# Proteins in the cytoplasmic fraction of mock-infected cultured human cells (1 to 298 of 3580)

Cultured human cells were mock-infected as controls in a study of Sindbis virus, an alphavirus with a positive-strand RNA genome that replicates in the cytoplasm. Cells were split by subcellular fractionation into cytoplasmic and nuclear fractions, and proteins were measured by label-free mass spectrometry. This page covers the cytoplasmic fraction of uninfected cells.

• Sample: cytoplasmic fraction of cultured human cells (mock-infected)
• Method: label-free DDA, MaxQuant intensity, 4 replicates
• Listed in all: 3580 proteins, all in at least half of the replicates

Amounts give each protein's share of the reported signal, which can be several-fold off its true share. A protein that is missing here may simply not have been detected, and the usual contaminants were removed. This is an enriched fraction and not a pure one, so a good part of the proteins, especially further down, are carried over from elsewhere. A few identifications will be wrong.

• Actin, cytoplasmic 1 (ACTB)	2.6%
• Heat shock protein HSP 90-alpha (HSP90AA1)	2.4%
• Alpha-enolase (ENO1)	2%
• Glyceraldehyde-3-phosphate dehydrogenase (GAPDH)	1.9%
• Heat shock 70 kDa protein 1B (HSPA1B/HSPA1A)	1.9%
• Tubulin alpha-1B chain (TUBA1B/TUBA4A)	1.8%
• Elongation factor 1-alpha 1 (EEF1A1/EEF1A1P5)	1.7%
• Tubulin beta-4B chain (TUBB4B)	1.5%
• Pyruvate kinase PKM (PKM)	1.5%
• Creatine kinase B-type (CKB)	1.3%
• Heat shock protein HSP 90-beta (HSP90AB1)	1.2%
• Heat shock cognate 71 kDa protein (HSPA8)	1.1%
• Fatty acid synthase (FASN)	1.1%
• 60 kDa heat shock protein, mitochondrial (HSPD1)	1.1%
• L-lactate dehydrogenase B chain (LDHB)	0.96%
• Fructose-bisphosphate aldolase A (ALDOA)	0.86%
• Elongation factor 2 (EEF2)	0.81%
• Tubulin beta chain (TUBB)	0.78%
• Peptidyl-prolyl cis-trans isomerase A (PPIA)	0.64%
• Peroxiredoxin-1 (PRDX1)	0.62%
• L-lactate dehydrogenase A chain (LDHA)	0.57%
• T-complex protein 1 subunit gamma (CCT3)	0.54%
• Eukaryotic initiation factor 4A-I (EIF4A1)	0.53%
• Endoplasmin (HSP90B1)	0.51%
• Nucleoside diphosphate kinase B (NME2)	0.5%
• Glucose-6-phosphate isomerase (GPI)	0.49%
• 14-3-3 protein epsilon (YWHAE)	0.47%
• Triosephosphate isomerase (TPI1)	0.47%
• ATP synthase F(1) complex subunit beta, mitochondrial (ATP5F1B)	0.47%
• Phosphoglycerate kinase 1 (PGK1)	0.46%
• Stress-70 protein, mitochondrial (HSPA9)	0.45%
• T-complex protein 1 subunit theta (CCT8)	0.45%
• Myosin-9 (MYH9)	0.43%
• T-complex protein 1 subunit beta (CCT2)	0.41%
• Alpha-actinin-4 (ACTN4)	0.4%
• Endoplasmic reticulum chaperone BiP (HSPA5)	0.37%
• Protein disulfide-isomerase A3 (PDIA3)	0.37%
• ATP-citrate synthase (ACLY)	0.35%
• Peptidyl-prolyl cis-trans isomerase FKBP4 (FKBP4)	0.35%
• Poly [ADP-ribose] polymerase 1 (PARP1)	0.34%
• Ubiquitin-like modifier-activating enzyme 1 (UBA1)	0.34%
• Clathrin heavy chain 1 (CLTC)	0.33%
• Protein disulfide-isomerase (P4HB)	0.33%
• Calreticulin (CALR)	0.32%
• Nucleolin (NCL)	0.32%
• GTP-binding nuclear protein Ran (RAN)	0.31%
• ATP synthase F(1) complex subunit alpha, mitochondrial (ATP5F1A)	0.29%
• DNA-dependent protein kinase catalytic subunit (PRKDC)	0.29%
• Cytoplasmic dynein 1 heavy chain 1 (DYNC1H1)	0.28%
• Phosphoglycerate mutase 1 (PGAM1)	0.28%
• Malate dehydrogenase, mitochondrial (MDH2)	0.28%
• Transketolase (TKT)	0.28%
• Small ribosomal subunit protein uS2 (RPSA)	0.28%
• High mobility group protein B1 (HMGB1)	0.27%
• Heterogeneous nuclear ribonucleoprotein K (HNRNPK)	0.27%
• T-complex protein 1 subunit epsilon (CCT5)	0.27%
• Filamin-A (FLNA)	0.26%
• Elongation factor 1-gamma (EEF1G)	0.26%
• T-complex protein 1 subunit delta (CCT4)	0.26%
• Nucleophosmin (NPM1)	0.26%
• Actin, alpha skeletal muscle (ACTA1/ACTC1/ACTG2/…)	0.26%
• ADP/ATP translocase 2 (SLC25A5)	0.25%
• T-complex protein 1 subunit alpha (TCP1)	0.25%
• Small ribosomal subunit protein uS3 (RPS3)	0.24%
• Heat shock 70 kDa protein 4 (HSPA4)	0.24%
• Transitional endoplasmic reticulum ATPase (VCP)	0.24%
• Neutral alpha-glucosidase AB (GANAB)	0.24%
• Large ribosomal subunit protein uL4 (RPL4)	0.24%
• Proliferation-associated protein 2G4 (PA2G4)	0.23%
• Ubiquitin carboxyl-terminal hydrolase isozyme L1 (UCHL1)	0.23%
• Phosphatidylethanolamine-binding protein 1 (PEBP1)	0.23%
• 14-3-3 protein zeta/delta (YWHAZ)	0.22%
• Y-box-binding protein 1 (YBX1)	0.21%
• T-complex protein 1 subunit zeta (CCT6A)	0.21%
• Profilin-1 (PFN1)	0.21%
• Transcription intermediary factor 1-beta (TRIM28)	0.21%
• X-ray repair cross-complementing protein 6 (XRCC6)	0.21%
• Adenosylhomocysteinase (AHCY)	0.2%
• T-complex protein 1 subunit eta (CCT7)	0.2%
• Bifunctional glutamate/proline--tRNA ligase (EPRS1)	0.2%
• C-1-tetrahydrofolate synthase, cytoplasmic (MTHFD1)	0.2%
• Stress-induced-phosphoprotein 1 (STIP1)	0.2%
• Large ribosomal subunit protein uL30 (RPL7)	0.2%
• Importin subunit beta-1 (KPNB1)	0.19%
• Protein SET (SET)	0.19%
• 10 kDa heat shock protein, mitochondrial (HSPE1)	0.19%
• Myosin-10 (MYH10)	0.19%
• Cofilin-1 (CFL1)	0.19%
• Peroxiredoxin-6 (PRDX6)	0.19%
• Calnexin (CANX)	0.19%
• Transgelin-2 (TAGLN2)	0.19%
• Tropomyosin alpha-3 chain (TPM3)	0.18%
• Prohibitin-2 (PHB2)	0.18%
• Nuclear autoantigenic sperm protein (NASP)	0.18%
• Large ribosomal subunit protein eL15 (RPL15)	0.18%
• Serine hydroxymethyltransferase, mitochondrial (SHMT2)	0.18%
• Elongation factor Tu, mitochondrial (TUFM)	0.18%
• 14-3-3 protein beta/alpha (YWHAB)	0.18%
• Inorganic pyrophosphatase (PPA1)	0.17%
• Protein disulfide-isomerase A4 (PDIA4)	0.17%
• Large ribosomal subunit protein eL6 (RPL6)	0.17%
• Nucleosome assembly protein 1-like 1 (NAP1L1)	0.17%
• Rho GDP-dissociation inhibitor 1 (ARHGDIA)	0.17%
• Large ribosomal subunit protein P2 (RPLP2)	0.17%
• Heat shock 70 kDa protein 6 (HSPA6/HSPA7)	0.16%
• Eukaryotic translation initiation factor 3 subunit A (EIF3A)	0.16%
• Exportin-2 (CSE1L)	0.16%
• Eukaryotic translation initiation factor 4 gamma 1 (EIF4G1)	0.16%
• X-ray repair cross-complementing protein 5 (XRCC5)	0.16%
• Small ribosomal subunit protein eS4, X isoform (RPS4X)	0.16%
• SERPINE1 mRNA-binding protein 1 (SERBP1)	0.15%
• Far upstream element-binding protein 2 (KHSRP)	0.15%
• Ran-specific GTPase-activating protein (RANBP1)	0.15%
• Polyadenylate-binding protein 1 (PABPC1)	0.15%
• Macrophage migration inhibitory factor (MIF)	0.15%
• Small ribosomal subunit protein eS8 (RPS8)	0.15%
• Putative heat shock protein HSP 90-beta 2 (HSP90AB2P)	0.15%
• Non-selective voltage-gated ion channel VDAC1 (VDAC1)	0.15%
• Large ribosomal subunit protein eL8 (RPL7A)	0.14%
• Vimentin (VIM)	0.14%
• 6-phosphogluconate dehydrogenase, decarboxylating (PGD)	0.14%
• Sodium/potassium-transporting ATPase subunit alpha-1 (ATP1A1)	0.14%
• Poly(rC)-binding protein 2 (PCBP2)	0.14%
• Large ribosomal subunit protein uL3 (RPL3)	0.14%
• Aspartate aminotransferase, mitochondrial (GOT2)	0.14%
• Trifunctional purine biosynthetic protein adenosine-3 (GART)	0.14%
• Heterogeneous nuclear ribonucleoprotein U (HNRNPU)	0.14%
• Small ribosomal subunit protein eS1 (RPS3A)	0.14%
• Ornithine aminotransferase, mitochondrial (OAT)	0.14%
• Calcyclin-binding protein (CACYBP)	0.14%
• Large ribosomal subunit protein uL18 (RPL5)	0.14%
• Heat shock protein 75 kDa, mitochondrial (TRAP1)	0.14%
• Nuclear migration protein nudC (NUDC)	0.14%
• Heterogeneous nuclear ribonucleoprotein A1 (HNRNPA1/HNRNPA1L2)	0.13%
• Rab GDP dissociation inhibitor beta (GDI2)	0.13%
• Prothymosin alpha (PTMA)	0.13%
• Y-box-binding protein 3 (YBX3)	0.13%
• Eukaryotic translation initiation factor 5A-1 (EIF5A/EIF5AL1)	0.13%
• Tubulin-specific chaperone A (TBCA)	0.13%
• Small ribosomal subunit protein uS4 (RPS9)	0.13%
• Leucine-rich PPR motif-containing protein, mitochondrial (LRPPRC)	0.13%
• Large ribosomal subunit protein uL10 (RPLP0/RPLP0P6)	0.13%
• Prohibitin 1 (PHB1)	0.13%
• Proteasome subunit alpha type-7 (PSMA7)	0.13%
• Small ribosomal subunit protein uS9 (RPS16)	0.13%
• Plastin-3 (PLS3)	0.12%
• Cullin-associated NEDD8-dissociated protein 1 (CAND1)	0.12%
• Elongation factor 1-beta (EEF1B2)	0.12%
• Moesin (MSN)	0.12%
• Small ribosomal subunit protein uS13 (RPS18)	0.12%
• Eukaryotic translation initiation factor 3 subunit B (EIF3B)	0.12%
• Small ribosomal subunit protein RACK1 (RACK1)	0.12%
• Threonine--tRNA ligase 1, cytoplasmic (TARS1)	0.12%
• Large ribosomal subunit protein eL18 (RPL18)	0.12%
• Leukotriene A-4 hydrolase (LTA4H)	0.12%
• Activated RNA polymerase II transcriptional coactivator p15 (SUB1)	0.12%
• Small ribosomal subunit protein uS5 (RPS2)	0.12%
• Citrate synthase, mitochondrial (CS)	0.12%
• High mobility group protein B2 (HMGB2)	0.12%
• Complement component 1 Q subcomponent-binding protein, mitochondrial (C1QBP)	0.12%
• Large ribosomal subunit protein eL13 (RPL13)	0.11%
• Serine/threonine-protein phosphatase 2A 65 kDa regulatory subunit A alpha isoform (PPP2R1A)	0.11%
• ATP-dependent 6-phosphofructokinase, platelet type (PFKP)	0.11%
• Large ribosomal subunit protein eL27 (RPL27)	0.11%
• Small ribosomal subunit protein eS19 (RPS19)	0.11%
• Large ribosomal subunit protein uL22 (RPL17)	0.11%
• Ubiquitin-ribosomal protein eS31 fusion protein (RPS27A/UBA52/UBB/…)	0.11%
• Histone-binding protein RBBP4 (RBBP4)	0.11%
• Bifunctional phosphoribosylaminoimidazole carboxylase/phosphoribosylaminoimidazole succinocarboxamide synthetase (PAICS)	0.11%
• Small ribosomal subunit protein uS11 (RPS14)	0.11%
• Importin-5 (IPO5)	0.11%
• Talin-1 (TLN1)	0.1%
• Hepatoma-derived growth factor (HDGF)	0.1%
• Adenosine 5'-monophosphoramidase HINT1 (HINT1)	0.1%
• Programmed cell death protein 5 (PDCD5)	0.1%
• Protein disulfide-isomerase A6 (PDIA6)	0.1%
• Cyclin-dependent kinase 1 (CDK1)	0.1%
• Parkinson disease protein 7 (PARK7)	0.1%
• Lupus La protein (SSB)	0.1%
• Dolichyl-diphosphooligosaccharide--protein glycosyltransferase subunit 1 (RPN1)	0.1%
• Heterogeneous nuclear ribonucleoprotein M (HNRNPM)	0.1%
• Valine--tRNA ligase (VARS1)	0.1%
• RuvB-like 2 (RUVBL2)	0.098%
• Thioredoxin (TXN)	0.097%
• Leucine--tRNA ligase, cytoplasmic (LARS1)	0.097%
• Proliferating cell nuclear antigen (PCNA)	0.097%
• Large ribosomal subunit protein eL31 (RPL31)	0.097%
• Inosine-5'-monophosphate dehydrogenase 2 (IMPDH2)	0.096%
• Serine-threonine kinase receptor-associated protein (STRAP)	0.095%
• Aspartate--tRNA ligase, cytoplasmic (DARS1)	0.095%
• Lamina-associated polypeptide 2, isoform alpha (TMPO)	0.095%
• Leucine-rich repeat-containing protein 59 (LRRC59)	0.095%
• Thioredoxin-dependent peroxide reductase, mitochondrial (PRDX3)	0.095%
• Non-POU domain-containing octamer-binding protein (NONO)	0.094%
• D-3-phosphoglycerate dehydrogenase (PHGDH)	0.093%
• 3-hydroxyacyl-CoA dehydrogenase type-2 (HSD17B10)	0.093%
• Nascent polypeptide-associated complex subunit alpha (NACA)	0.093%
• Bifunctional purine biosynthesis protein ATIC (ATIC)	0.093%
• Sarcoplasmic/endoplasmic reticulum calcium ATPase 2 (ATP2A2)	0.092%
• Kinesin-1 heavy chain (KIF5B)	0.092%
• Eukaryotic translation initiation factor 3 subunit C (EIF3C/EIF3CL)	0.091%
• Staphylococcal nuclease domain-containing protein 1 (SND1)	0.091%
• Isoleucine--tRNA ligase, cytoplasmic (IARS1)	0.091%
• Non-selective voltage-gated ion channel VDAC2 (VDAC2)	0.09%
• Heterogeneous nuclear ribonucleoprotein Q (SYNCRIP)	0.089%
• Eukaryotic translation initiation factor 3 subunit I (EIF3I)	0.089%
• Lactoylglutathione lyase (GLO1)	0.088%
• Large ribosomal subunit protein uL23 (RPL23A)	0.088%
• Microtubule-associated protein RP/EB family member 1 (MAPRE1)	0.088%
• Hsc70-interacting protein (ST13/ST13P5/ST13P4)	0.088%
• Ras GTPase-activating-like protein IQGAP1 (IQGAP1)	0.087%
• RuvB-like 1 (RUVBL1)	0.087%
• Peptidyl-prolyl cis-trans isomerase B (PPIB)	0.087%
• Carbonyl reductase [NADPH] 1 (CBR1)	0.087%
• SUMO-activating enzyme subunit 2 (UBA2)	0.086%
• DNA damage-binding protein 1 (DDB1)	0.086%
• Puromycin-sensitive aminopeptidase (NPEPPS)	0.086%
• Malate dehydrogenase, cytoplasmic (MDH1)	0.085%
• Proteasome subunit alpha type-1 (PSMA1)	0.085%
• Multifunctional protein CAD (CAD)	0.085%
• Ras-related protein Rab-7a (RAB7A)	0.084%
• Small ribosomal subunit protein eS6 (RPS6)	0.084%
• Calumenin (CALU)	0.084%
• Glucosidase 2 subunit beta (PRKCSH)	0.084%
• CTP synthase 1 (CTPS1)	0.084%
• Heterogeneous nuclear ribonucleoproteins A2/B1 (HNRNPA2B1)	0.083%
• RNA cytosine C(5)-methyltransferase NSUN2 (NSUN2)	0.083%
• Protein RCC2 (RCC2)	0.083%
• Stalled ribosome sensor GCN1 (GCN1)	0.082%
• Stathmin (STMN1)	0.082%
• Solute carrier family 25 member 3 (SLC25A3)	0.082%
• Small ribosomal subunit protein uS15 (RPS13)	0.082%
• 26S proteasome non-ATPase regulatory subunit 2 (PSMD2)	0.081%
• Far upstream element-binding protein 1 (FUBP1)	0.081%
• Small ribosomal subunit protein uS8 (RPS15A)	0.081%
• Protein arginine N-methyltransferase 1 (PRMT1)	0.08%
• FACT complex subunit SPT16 (SUPT16H)	0.08%
• Small ribosomal subunit protein eS10 (RPS10/RPS10P5)	0.08%
• Exportin-1 (XPO1)	0.08%
• Ras GTPase-activating protein-binding protein 1 (G3BP1)	0.08%
• Large ribosomal subunit protein uL5 (RPL11)	0.079%
• Peroxisomal multifunctional enzyme type 2 (HSD17B4)	0.078%
• Peroxiredoxin-2 (PRDX2)	0.077%
• Transcription factor BTF3 (BTF3)	0.077%
• Large ribosomal subunit protein uL1 (RPL10A)	0.076%
• B-cell receptor-associated protein 31 (BCAP31)	0.076%
• Tyrosine--tRNA ligase, cytoplasmic (YARS1)	0.076%
• Large ribosomal subunit protein uL2 (RPL8)	0.076%
• ATP-dependent RNA helicase DDX39A (DDX39A)	0.075%
• Proteasome subunit alpha type-5 (PSMA5)	0.074%
• 26S proteasome regulatory subunit 8 (PSMC5)	0.074%
• Heat shock protein 105 kDa (HSPH1)	0.073%
• Large ribosomal subunit protein eL21 (RPL21)	0.073%
• 26S proteasome non-ATPase regulatory subunit 11 (PSMD11)	0.073%
• Small ribosomal subunit protein uS10 (RPS20)	0.073%
• Small ribosomal subunit protein uS17 (RPS11)	0.072%
• Apoptosis-inducing factor 1, mitochondrial (AIFM1)	0.072%
• Coatomer subunit alpha (COPA)	0.072%
• ATP-dependent RNA helicase DDX3X (DDX3X/DDX3Y)	0.072%
• Methionine--tRNA ligase, cytoplasmic (MARS1)	0.072%
• DNA replication licensing factor MCM3 (MCM3)	0.071%
• Large ribosomal subunit protein uL16 (RPL10)	0.071%
• Arginine--tRNA ligase, cytoplasmic (RARS1)	0.071%
• ADP-ribosylation factor 1 (ARF1/ARF3)	0.071%
• Nuclear ubiquitous casein and cyclin-dependent kinase substrate 1 (NUCKS1)	0.07%
• Glutamine--tRNA ligase (QARS1)	0.07%
• Elongation factor 1-delta (EEF1D)	0.07%
• Large ribosomal subunit protein eL24 (RPL24)	0.07%
• Insulin-like growth factor 2 mRNA-binding protein 1 (IGF2BP1)	0.07%
• Histone-binding protein RBBP7 (RBBP7)	0.069%
• Superoxide dismutase [Cu-Zn] (SOD1)	0.069%
• Large ribosomal subunit protein eL22 (RPL22)	0.069%
• Filamin-B (FLNB)	0.068%
• Glutathione S-transferase omega-1 (GSTO1)	0.068%
• Fructose-bisphosphate aldolase C (ALDOC)	0.067%
• Transaldolase (TALDO1)	0.067%
• DNA replication licensing factor MCM4 (MCM4)	0.067%
• Hypoxanthine-guanine phosphoribosyltransferase (HPRT1)	0.067%
• Alanine--tRNA ligase, cytoplasmic (AARS1)	0.067%
• Cystatin-B (CSTB)	0.066%
• Alpha-aminoadipic semialdehyde dehydrogenase (ALDH7A1)	0.066%
• Probable ATP-dependent RNA helicase DDX17 (DDX17)	0.066%
• Eukaryotic translation initiation factor 3 subunit L (EIF3L)	0.066%
• DNA replication licensing factor MCM6 (MCM6)	0.066%
• Myristoylated alanine-rich C-kinase substrate (MARCKS)	0.065%
• Heterogeneous nuclear ribonucleoprotein H (HNRNPH1)	0.065%
• Ubiquitin-conjugating enzyme E2 N (UBE2N/UBE2NL)	0.065%
• FACT complex subunit SSRP1 (SSRP1)	0.065%
• DNA replication licensing factor MCM5 (MCM5)	0.065%
• Large ribosomal subunit protein uL14 (RPL23)	0.065%
• Probable ATP-dependent RNA helicase DDX46 (DDX46)	0.064%
• Vinculin (VCL)	0.064%
• Serpin H1 (SERPINH1)	0.064%
• F-actin-capping protein subunit alpha-1 (CAPZA1)	0.064%
• Glutamate dehydrogenase 1, mitochondrial (GLUD1/GLUD2)	0.064%
• Importin subunit alpha-1 (KPNA2)	0.064%
• Adenylyl cyclase-associated protein 1 (CAP1)	0.064%
• Pre-mRNA-processing-splicing factor 8 (PRPF8)	0.064%

Cytoskeletal proteins, glycolytic enzymes (enolase, GAPDH, pyruvate kinase, aldolase, lactate dehydrogenases) and chaperones (HSP90, HSP70, the CCT chaperonin) dominate the top of the list. Mitochondrial proteins such as HSPD1 and ATP synthase subunits are also present, so this fraction includes organelles as well as cytosol. Some nuclear proteins such as PARP1 and nucleolin are detected at lower levels, which is typical of imperfect fractionation.